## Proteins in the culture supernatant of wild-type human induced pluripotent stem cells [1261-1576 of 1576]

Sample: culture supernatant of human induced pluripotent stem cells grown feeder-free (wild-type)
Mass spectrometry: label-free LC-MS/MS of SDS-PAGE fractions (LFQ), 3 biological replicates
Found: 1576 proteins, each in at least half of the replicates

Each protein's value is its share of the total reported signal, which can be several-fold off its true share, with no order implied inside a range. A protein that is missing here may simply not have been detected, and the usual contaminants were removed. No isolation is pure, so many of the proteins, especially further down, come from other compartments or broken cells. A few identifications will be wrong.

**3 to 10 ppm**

| gene | description | annotated in |
| --- | --- | --- |
| AASDHPPT | L-aminoadipate-semialdehyde dehydrogenase-phosphopantetheinyl transferase | cytoplasm and cytosol |
| ADGRL1 | Adhesion G protein-coupled receptor L1 | cell membrane and cell projection |
| AGFG1 | Arf-GAP domain and FG repeat-containing protein 1 | nucleus and cytoplasmic vesicle |
| AHCTF1 | Protein ELYS | cytoplasm and nucleus |
| AIMP2 | Aminoacyl tRNA synthase complex-interacting multifunctional protein 2 | cytoplasm and cytosol |
| ALDH16A1 | Aldehyde dehydrogenase family 16 member A1 |  |
| AP1M2 | AP-1 complex subunit mu-2 | Golgi and cytoplasmic vesicle |
| AP1S1 | AP-1 complex subunit sigma-1A | Golgi and cytoplasmic vesicle membrane |
| AP1S2 | AP-1 complex subunit sigma-2 | Golgi and cytoplasmic vesicle membrane |
| APOD | Apolipoprotein D | secreted |
| ARPC1A | Actin related protein 2/3 complex subunit 1A |  |
| ARPC5L | Actin-related protein 2/3 complex subunit 5-like protein | cytoplasm and cytoskeleton |
| ASDURF | ASNSD1 upstream open reading frame protein | cytoplasm |
| ASS1 | Argininosuccinate synthase | cytoplasm and cytosol |
| ATF6 | Cyclic AMP-dependent transcription factor ATF-6 alpha | endoplasmic reticulum and Golgi |
| ATP5F1A | ATP synthase F(1) complex subunit alpha, mitochondrial | mitochondrion and cell membrane |
| ATP6V1G1 | V-type proton ATPase subunit G 1 | apical cell membrane |
| B3GAT3 | Galactosylgalactosylxylosylprotein 3-beta-glucuronosyltransferase 3 | Golgi |
| BACC1 | BPTF-associated chromatin complex component 1 | nucleus |
| BAX | Apoptosis regulator BAX | mitochondrion and cytoplasm |
| BROX | BRO1 domain-containing protein BROX | nucleus |
| C1QTNF4 | Complement C1q tumor necrosis factor-related protein 4 | secreted |
| C1R | Complement C1r subcomponent | secreted and cell surface |
| C2 | Complement C2 | secreted and cell surface |
| CADM4 | Cell adhesion molecule 4 | membrane |
| CANX | Calnexin | endoplasmic reticulum and mitochondrion |
| CAPNS1 | Calpain small subunit 1 | cytoplasm and cell membrane |
| CARHSP1 | Calcium-regulated heat-stable protein 1 | cytoplasm and p-body |
| CBFB | Core-binding factor subunit beta | nucleus |
| CCAR1 | Cell division cycle and apoptosis regulator protein 1 | cytoplasm and perinuclear region |
| CCDC25 | Coiled-coil domain-containing protein 25 | cell membrane and endomembrane system |
| CCS | Copper chaperone for superoxide dismutase | cytoplasm |
| CD276 | CD276 antigen | membrane |
| CDC5L | Cell division cycle 5-like protein | nucleus and cytoplasm |
| CFAP20 | Cilia- and flagella-associated protein 20 | nucleus and cytoplasm |
| CFL2 | Cofilin-2 | nucleus and cytoplasm |
| CGREF1 | Cell growth regulator with EF hand domain protein 1 | secreted |
| CHCHD4 | Mitochondrial intermembrane space import and assembly protein 40 | mitochondrion |
| CHID1 | Chitinase domain-containing protein 1 | secreted and lysosome |
| CHMP4B | Charged multivesicular body protein 4b | cytoplasm and cytosol |
| CHRDL1 | Chordin-like protein 1 | secreted |
| CMPK1 | UMP-CMP kinase | nucleus and cytoplasm |
| COA6 | Cytochrome c oxidase assembly factor 6 homolog | mitochondrion |
| COL14A1 | Collagen alpha-1(XIV) chain | secreted and extracellular space |
| COL5A1 | Collagen alpha-1(V) chain | secreted and extracellular space |
| COPS2 | COP9 signalosome complex subunit 2 | cytoplasm and nucleus |
| COX16 | Cytochrome c oxidase assembly protein COX16 homolog, mitochondrial | mitochondrion |
| CPSF1 | Cleavage and polyadenylation specificity factor subunit 1 | nucleus and nucleoplasm |
| CPXM1 | Probable carboxypeptidase X1 | secreted |
| CRIM1 | Cysteine-rich motor neuron 1 protein | secreted and cell membrane |
| CSPG4 | Chondroitin sulfate proteoglycan 4 | cell membrane and apical cell membrane |
| CTSA | Lysosomal protective protein | lysosome |
| CTSH | Pro-cathepsin H | lysosome |
| CUZD1 | CUB and zona pellucida-like domain-containing protein 1 | zymogen granule membrane |
| CYFIP1 | Cytoplasmic FMR1-interacting protein 1 | cytoplasm and perinuclear region |
| DBNL | Drebrin-like protein | cytoplasm and cytoskeleton |
| DCPS | m7GpppX diphosphatase | cytoplasm and nucleus |
| DDR1 | Epithelial discoidin domain-containing receptor 1 | cell membrane and secreted |
| DHX15 | ATP-dependent RNA helicase DHX15 | nucleus and nucleolus |
| DIAPH1 | Protein diaphanous homolog 1 | cell membrane and cell projection |
| DLG1 | Disks large homolog 1 | cell membrane and basolateral cell membrane |
| DNPH1 | 5-hydroxymethyl-dUMP N-hydrolase | cytoplasm and nucleus |
| DUSP3 | Dual specificity protein phosphatase 3 | nucleus and cytoplasm |
| DYNLL1 | Dynein light chain 1, cytoplasmic | cytoplasm and cytoskeleton |
| DYNLT1 | Dynein light chain Tctex-type 1 | Golgi and cytoplasm |
| EFNA5 | Ephrin-A5 | cell membrane and membrane |
| EIF1 | Eukaryotic translation initiation factor 1 | cytoplasm |
| EIF1AD | Probable RNA-binding protein EIF1AD | nucleus |
| EIF2A | Eukaryotic translation initiation factor 2A |  |
| EIF4A3 | Eukaryotic initiation factor 4A-III | nucleus and cytoplasm |
| EMILIN2 | EMILIN-2 | secreted and extracellular space |
| EPHA7/EPHA10 | Ephrin type-A receptor 7 | cell membrane |
| EPS15L1 | Epidermal growth factor receptor substrate 15-like 1 | cell membrane and nucleus |
| EXOSC6 | Exosome complex component MTR3 | cytoplasm and nucleus |
| EXT2 | Exostosin-2 | Golgi and endoplasmic reticulum |
| FAHD2A/FAHD2B | Oxaloacetate tautomerase FAHD2A, mitochondrial | mitochondrion |
| FAM98A | Protein FAM98A |  |
| FAT1 | Protocadherin Fat 1 | cell membrane and nucleus |
| FBXO2 | F-box only protein 2 | cytoplasm and microsome membrane |
| FGFBP3 | Fibroblast growth factor-binding protein 3 | secreted |
| FHL1 | Four and a half LIM domains protein 1 | cytoplasm and nucleus |
| FIS1 | Mitochondrial fission 1 protein | mitochondrion and peroxisome |
| FLOT1 | Flotillin-1 | cell membrane and endosome |
| FNTA | Protein farnesyltransferase/geranylgeranyltransferase type-1 subunit alpha |  |
| G6PD | Glucose-6-phosphate 1-dehydrogenase | cytoplasm and cytosol |
| GCNT2 | N-acetyllactosaminide beta-1,6-N-acetylglucosaminyl-transferase | Golgi |
| GEMIN7 | Gem-associated protein 7 | nucleus and nucleoplasm |
| GET3 | ATPase GET3 | cytoplasm and endoplasmic reticulum |
| GFUS | GDP-L-fucose synthase |  |
| GINS2 | DNA replication complex GINS protein PSF2 | nucleus and chromosome |
| GINS4 | DNA replication complex GINS protein SLD5 | nucleus and chromosome |
| GJA1 | Gap junction alpha-1 protein | cell membrane and cell junction |
| GLA | Alpha-galactosidase A | lysosome |
| GLUL | Glutamine synthetase | cytoplasm and cytosol |
| GMDS | GDP-mannose 4,6 dehydratase |  |
| GNAQ | Guanine nucleotide-binding protein G(q) subunit alpha | cell membrane and Golgi |
| GNS | N-acetylglucosamine-6-sulfatase | lysosome |
| HACD3 | Very-long-chain (3R)-3-hydroxyacyl-CoA dehydratase 3 | endoplasmic reticulum |
| HAGH | Hydroxyacylglutathione hydrolase, mitochondrial | mitochondrion and cytoplasm |
| HDGFL2 | Hepatoma-derived growth factor-related protein 2 | nucleus and cytoplasm |
| HIF1AN | Hypoxia-inducible factor 1-alpha inhibitor | nucleus and cytoplasm |
| HLA-A | HLA class I histocompatibility antigen, A alpha chain | cell membrane and endoplasmic reticulum |
| HS6ST1 | Heparan-sulfate 6-O-sulfotransferase 1 | membrane |
| HTRA1 | Serine protease HTRA1 | cell membrane and secreted |
| IFT25 | Intraflagellar transport protein 25 homolog | cell projection and cilium |
| IGF2BP2 | Insulin-like growth factor 2 mRNA-binding protein 2 | nucleus and cytoplasm |
| IGFBP5 | Insulin-like growth factor-binding protein 5 | secreted and cytoplasm |
| IGLL5 | Immunoglobulin lambda-1 light chain | secreted and cell membrane |
| IMPDH2 | Inosine-5'-monophosphate dehydrogenase 2 | cytoplasm and nucleus |
| IRF2BPL | Probable E3 ubiquitin-protein ligase IRF2BPL | nucleus |
| ITGA6 | Integrin alpha-6 | cell membrane |
| KIF14 | Kinesin-like protein KIF14 | nucleus and cytoplasm |
| KLKB1 | Plasma kallikrein | secreted |
| KRT19 | Keratin, type I cytoskeletal 19 |  |
| KYAT1 | Kynurenine--oxoglutarate transaminase 1 | cytoplasm and cytosol |
| LAMP1 | Lysosome-associated membrane glycoprotein 1 | lysosome and endosome membrane |
| LARS1 | Leucine--tRNA ligase, cytoplasmic | cytoplasm |
| LCMT1 | Leucine carboxyl methyltransferase 1 |  |
| LPP | Lipoma-preferred partner | nucleus and cytoplasm |
| LRP1 | Prolow-density lipoprotein receptor-related protein 1 | cell membrane and membrane |
| LRRN1 | Leucine-rich repeat neuronal protein 1 | membrane |
| LYAR | Cell growth-regulating nucleolar protein | nucleus and nucleolus |
| LYZ | Lysozyme C | secreted |
| LZIC | Protein LZIC |  |
| MARS1 | Methionine--tRNA ligase, cytoplasmic | cytoplasm and cytosol |
| MATN2 | Matrilin-2 | secreted |
| MCM2 | DNA replication licensing factor MCM2 | nucleus and chromosome |
| MEGF8 | Multiple epidermal growth factor-like domains protein 8 | membrane |
| METAP1 | Methionine aminopeptidase 1 | cytoplasm |
| MKI67 | Proliferation marker protein Ki-67 | chromosome and nucleus |
| NAA20 | N-alpha-acetyltransferase 20 | cytoplasm and nucleus |
| NCKAP1 | Nck-associated protein 1 | cell membrane and cell projection |
| NCSTN | Nicastrin | membrane and cytoplasmic vesicle membrane |
| NFYC | Nuclear transcription factor Y subunit gamma | nucleus |
| NID2 | Nidogen-2 | secreted and extracellular space |
| NME3 | Nucleoside diphosphate kinase 3 | mitochondrion and cytoplasm |
| NOMO2/NOMO3/NOMO1 | BOS complex subunit NOMO2 | endoplasmic reticulum |
| NONO | Non-POU domain-containing octamer-binding protein | nucleus and nucleolus |
| NOTCH3 | Neurogenic locus notch homolog protein 3 | cell membrane and nucleus |
| NPPB | Natriuretic peptides B | secreted |
| NQO2 | Ribosyldihydronicotinamide dehydrogenase [quinone] | cytoplasm |
| NRP1 | Neuropilin-1 |  |
| OGT | UDP-N-acetylglucosamine--peptide N-acetylglucosaminyltransferase 110 kDa subunit | nucleus and cytoplasm |
| OLFM2 | Noelin-2 | secreted and synapse |
| OLFML2A | Olfactomedin-like protein 2A | secreted |
| OS9 | Protein OS-9 | endoplasmic reticulum |
| P3H1 | Prolyl 3-hydroxylase 1 | endoplasmic reticulum and secreted |
| PCSK1N | ProSAAS | secreted and Golgi |
| PDS5A | Sister chromatid cohesion protein PDS5 homolog A | nucleus |
| PITHD1 | PITH domain-containing protein 1 | cytoplasm |
| PLAA | Phospholipase A-2-activating protein | nucleus and cytoplasm |
| PLAT | Tissue-type plasminogen activator | secreted and extracellular space |
| PLAUR | Urokinase plasminogen activator surface receptor | cell membrane and cell projection |
| PLRG1 | Pleiotropic regulator 1 | nucleus |
| POLE3 | DNA polymerase epsilon subunit 3 | nucleus |
| POLR2A | DNA-directed RNA polymerase II subunit RPB1 | nucleus and cytoplasm |
| POLR2E | DNA-directed RNA polymerases I, II, and III subunit RPABC1 | nucleus and nucleolus |
| PPIF | Peptidyl-prolyl cis-trans isomerase F, mitochondrial | mitochondrion |
| PRNP | Major prion protein | cell membrane and Golgi |
| PRPF8 | Pre-mRNA-processing-splicing factor 8 | nucleus |
| PRPSAP2 | Phosphoribosyl pyrophosphate synthase-associated protein 2 |  |
| PSMB8 | Proteasome subunit beta type-8 | cytoplasm and nucleus |
| PSMC2 | 26S proteasome regulatory subunit 7 | cytoplasm |
| PSMC4 | 26S proteasome regulatory subunit 6B | cytoplasm and nucleus |
| PSMC6 | 26S proteasome regulatory subunit 10B | cytoplasm and nucleus |
| PSMD14 | 26S proteasome non-ATPase regulatory subunit 14 |  |
| PSMD6 | 26S proteasome non-ATPase regulatory subunit 6 |  |
| PSMD7 | 26S proteasome non-ATPase regulatory subunit 7 |  |
| PSMD8 | 26S proteasome non-ATPase regulatory subunit 8 |  |
| PSMD9 | 26S proteasome non-ATPase regulatory subunit 9 |  |
| PTPN11 | Tyrosine-protein phosphatase non-receptor type 11 | cytoplasm and nucleus |
| PYM1 | Partner of Y14 and mago | cytoplasm and nucleus |
| QTRT2 | Queuine tRNA-ribosyltransferase accessory subunit 2 | cytoplasm and mitochondrion |
| RAB10 | Ras-related protein Rab-10 | cytoplasmic vesicle membrane and Golgi |
| RAB18 | Ras-related protein Rab-18 | endoplasmic reticulum and Golgi |
| RAB1A | Ras-related protein Rab-1A | Golgi and endoplasmic reticulum |
| RAB8A | Ras-related protein Rab-8A | cell membrane and Golgi |
| RBBP7 | Histone-binding protein RBBP7 | nucleus |
| RBM10 | RNA-binding protein 10 | nucleus |
| RBM14 | RNA-binding protein 14 | nucleus and nucleolus |
| RBM27 | RNA-binding protein 27 | cytoplasm and nucleus |
| RBM3 | RNA-binding protein 3 | nucleus and cytoplasm |
| RBM4/RBM4B | RNA-binding protein 4 | nucleus and nucleolus |
| RBPMS2 | RNA-binding protein with multiple splicing 2 | cytoplasm and nucleus |
| RCC1 | Regulator of chromosome condensation | nucleus and chromosome |
| RDX | Radixin | cell membrane and cytoplasm |
| RNASE4 | Ribonuclease 4 | secreted |
| RPRD1B | Regulation of nuclear pre-mRNA domain-containing protein 1B | nucleus |
| RPS15 | Small ribosomal subunit protein uS19 | cytoplasm |
| S100A9 | Protein S100-A9 | secreted and cytoplasm |
| SAA4 | Serum amyloid A-4 protein | secreted |
| SAFB2 | Scaffold attachment factor B2 | cytoplasm and nucleus |
| SALL4 | Sal-like protein 4 | cytoplasm and nucleus |
| SEC31A | Protein transport protein Sec31A | cytoplasm and cytoplasmic vesicle |
| SEMG1 | Semenogelin-1 | secreted |
| SEPTIN10 | Septin-10 | cytoplasm and cytoskeleton |
| SEPTIN6 | Septin-6 | cytoplasm and cytoskeleton |
| SERPINB5 | Serpin B5 | secreted and extracellular space |
| SH3BGRL2 | SH3 domain-binding glutamic acid-rich-like protein 2 | nucleus |
| SH3GL1 | Endophilin-A2 | cytoplasm and early endosome membrane |
| SLC39A14 | Metal cation symporter ZIP14 | cell membrane and apical cell membrane |
| SLTM | SAFB-like transcription modulator | nucleus |
| SMAP1 | Stromal membrane-associated protein 1 | cell membrane |
| SMARCA4 | SWI/SNF-related matrix-associated actin-dependent regulator of chromatin subfamily A member 4 | nucleus |
| SMARCE1 | SWI/SNF-related matrix-associated actin-dependent regulator of chromatin subfamily E member 1 | nucleus |
| SMC1A | Structural maintenance of chromosomes protein 1A | nucleus and chromosome |
| SMC3 | Structural maintenance of chromosomes protein 3 | nucleus and chromosome |
| SMN1 | Survival motor neuron protein | nucleus and gem |
| SNX2 | Sorting nexin-2 | early endosome membrane and cell projection |
| SORT1 | Sortilin | Golgi and endosome membrane |
| SPINT2 | Kunitz-type protease inhibitor 2 | cell membrane and cytoplasm |
| SRA1 | Steroid receptor RNA activator 1 | nucleus and cytoplasm |
| SRPX | Sushi repeat-containing protein SRPX | cell surface |
| SRSF2 | Serine/arginine-rich splicing factor 2 | nucleus and nucleoplasm |
| ST14 | Suppressor of tumorigenicity 14 protein | membrane |
| STK24 | Serine/threonine-protein kinase 24 | cytoplasm and nucleus |
| STX6 | Syntaxin-6 | Golgi and recycling endosome membrane |
| SUMO3 | Small ubiquitin-related modifier 3 | cytoplasm and nucleus |
| SUPT6H | Transcription elongation factor SPT6 | nucleus |
| SUSD5 | Sushi domain-containing protein 5 | membrane |
| SVEP1 | Sushi, von Willebrand factor type A, EGF and pentraxin domain-containing protein 1 | secreted and nucleus |
| TACC3 | Transforming acidic coiled-coil-containing protein 3 | cytoplasm and cytoskeleton |
| TBL1XR1 | F-box-like/WD repeat-containing protein TBL1XR1 | nucleus |
| TFRC | Transferrin receptor protein 1 | cell membrane and melanosome |
| TIA1 | Cytotoxic granule associated RNA binding protein TIA1 | nucleus and cytoplasm |
| TIMM8A | Mitochondrial import inner membrane translocase subunit Tim8 A | mitochondrion |
| TJP2 | Tight junction protein 2 | cell junction and adherens junction |
| TOP2A | DNA topoisomerase 2-alpha | cytoplasm and nucleus |
| TPD52L2 | Tumor protein D54 |  |
| TRIP10 | Cdc42-interacting protein 4 | cytoplasm and cytoskeleton |
| TRMT112 | Multifunctional methyltransferase subunit TRM112-like protein | nucleus and nucleoplasm |
| TSNAX | Translin-associated protein X | cytoplasm and perinuclear region |
| TUBB6 | Tubulin beta chain |  |
| UBE2S | Ubiquitin-conjugating enzyme E2 S |  |
| UBE2T | Ubiquitin-conjugating enzyme E2 T | nucleus |
| UBLCP1 | Ubiquitin-like domain-containing CTD phosphatase 1 | nucleus |
| VPS26A | Vacuolar protein sorting-associated protein 26A | cytoplasm and endosome membrane |
| VTI1B | Vesicle transport through interaction with t-SNAREs homolog 1B | early endosome membrane and late endosome membrane |
| VWA1 | von Willebrand factor A domain-containing protein 1 | secreted and extracellular space |
| WASHC2A | WASH complex subunit 2A | early endosome membrane and cell membrane |
| WDR43 | WD repeat-containing protein 43 | nucleus and nucleolus |
| WDR77 | Methylosome protein WDR77 | nucleus and cytoplasm |
| XXYLT1 | Xyloside xylosyltransferase 1 | endoplasmic reticulum |
| XYLT2 | Xylosyltransferase 2 | Golgi and secreted |
| YTHDF3/YTHDF1 | YTH domain-containing family protein 3 | cytoplasm and cytosol |
| ZC3H14 | Zinc finger CCCH domain-containing protein 14 | nucleus and cytoplasm |
| ZFAND6 | AN1-type zinc finger protein 6 | cytoplasm |
| ZRANB2 | Zinc finger Ran-binding domain-containing protein 2 | nucleus |

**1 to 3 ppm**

| gene name | protein name | annotated in |
| --- | --- | --- |
| AAMP | Angio-associated migratory cell protein | cell membrane and cytoplasm |
| ACACA | Acetyl-CoA carboxylase 1 | cytoplasm and cytosol |
| ADAMTS7 | A disintegrin and metalloproteinase with thrombospondin motifs 7 | secreted and extracellular space |
| ADRM1 | Proteasomal ubiquitin receptor ADRM1 | cytoplasm and nucleus |
| AGA | N(4)-(beta-N-acetylglucosaminyl)-L-asparaginase | lysosome |
| ANAPC1 | Anaphase-promoting complex subunit 1 |  |
| BAG6 | Large proline-rich protein BAG6 | cytoplasm and cytosol |
| C1orf50 | Uncharacterized protein C1orf50 |  |
| CASK | Peripheral plasma membrane protein CASK | nucleus and cytoplasm |
| CGN | Cingulin | cell junction and tight junction |
| DCTN1 | Dynactin subunit 1 | cytoplasm and cytoskeleton |
| DCTN5 | Dynactin subunit 5 | cytoplasm and cytoskeleton |
| DLGAP4 | Disks large-associated protein 4 | membrane |
| EML4 | Echinoderm microtubule-associated protein-like 4 | cytoplasm and cytoskeleton |
| FMC1/LUC7L2 | Protein FMC1 homolog | mitochondrion |
| GAP43 | Neuromodulin | cell membrane and cell projection |
| GBA | Glucosylceramidase |  |
| GBE1 | 1,4-alpha-glucan-branching enzyme |  |
| GINS3 | DNA replication complex GINS protein PSF3 | nucleus and chromosome |
| GNAS | Guanine nucleotide-binding protein G(s) subunit alpha isoforms XLas | cell membrane and apical cell membrane |
| GNPTG | N-acetylglucosamine-1-phosphotransferase subunit gamma | secreted and Golgi |
| HMGN1 | Non-histone chromosomal protein HMG-14 | nucleus and cytoplasm |
| HYPK | Huntingtin-interacting protein K | nucleus and cytoplasm |
| IGFBP3 | Insulin-like growth factor-binding protein 3 | secreted and nucleus |
| IMPA2 | Inositol monophosphatase 2 | cytoplasm |
| IPO11 | Importin-11 | cytoplasm and nucleus |
| KLK5 | Kallikrein-5 | secreted |
| KPNA1 | Importin subunit alpha-5 | cytoplasm and nucleus |
| KYAT3 | Kynurenine--oxoglutarate transaminase 3 |  |
| LAMA2 | Laminin subunit alpha-2 | secreted and extracellular space |
| MAGED2 | Melanoma-associated antigen D2 |  |
| MAP7 | Ensconsin | cytoplasm and perinuclear region |
| METRNL | Meteorin-like protein | secreted |
| NUDCD2 | NudC domain-containing protein 2 | chromosome and centromere |
| NXN | Nucleoredoxin | cytoplasm and cytosol |
| NXT1 | NTF2-related export protein 1 | nucleus and cytoplasm |
| PAXX | Protein PAXX | nucleus and chromosome |
| PELP1 | Proline-, glutamic acid- and leucine-rich protein 1 | nucleus and nucleolus |
| PHB2 | Prohibitin-2 | mitochondrion and cytoplasm |
| POLR2B | DNA-directed RNA polymerase II subunit RPB2 | nucleus |
| PPCDC | Phosphopantothenoylcysteine decarboxylase |  |
| PPCS | Phosphopantothenate--cysteine ligase |  |
| PPIC | Peptidyl-prolyl cis-trans isomerase C | cytoplasm |
| PPP1R2B/PPP1R2 | Protein phosphatase inhibitor 2 family member B |  |
| PRC1 | Protein regulator of cytokinesis 1 | nucleus and cytoplasm |
| PSMC5 | 26S proteasome regulatory subunit 8 | cytoplasm and nucleus |
| PURB | Transcriptional regulator protein Pur-beta | nucleus |
| RIF1 | Telomere-associated protein RIF1 | nucleus and chromosome |
| RNF2 | E3 ubiquitin-protein ligase RING2 | nucleus and cytoplasm |
| RPP30 | Ribonuclease P protein subunit p30 | nucleus and nucleolus |
| SEC24D | Protein transport protein Sec24D | cytoplasmic vesicle and copii-coated vesicle membrane |
| SMAP | Small acidic protein |  |
| SRP19 | Signal recognition particle 19 kDa protein | cytoplasm and nucleus |
| TBCD | Tubulin-specific chaperone D | cell junction and tight junction |
| TMED4 | Transmembrane emp24 domain-containing protein 4 | endoplasmic reticulum |
| TOM1 | Target of Myb1 membrane trafficking protein | cytoplasm and endosome membrane |
| TRA2B | Transformer-2 protein homolog beta | nucleus |
| U2AF1 | Splicing factor U2AF 35 kDa subunit | nucleus |
| UBAP2 | Ubiquitin-associated protein 2 | nucleus and chromosome |
| UBE2C | Ubiquitin-conjugating enzyme E2 C |  |
| UBXN1 | UBX domain-containing protein 1 | cytoplasm |
| USP9X | Ubiquitin carboxyl-terminal hydrolase 9X | cytoplasm and cytosol |
| WBP4 | WW domain-binding protein 4 | nucleus |
| ZPR1 | Zinc finger protein ZPR1 | nucleus and nucleolus |

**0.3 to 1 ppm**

| gene | description |
| --- | --- |
| AIDA | Axin interactor, dorsalization-associated protein |
| DCTN2 | Dynactin subunit 2 |
| PPP3CA | Protein phosphatase 3 catalytic subunit alpha |
| PSMD12 | 26S proteasome non-ATPase regulatory subunit 12 |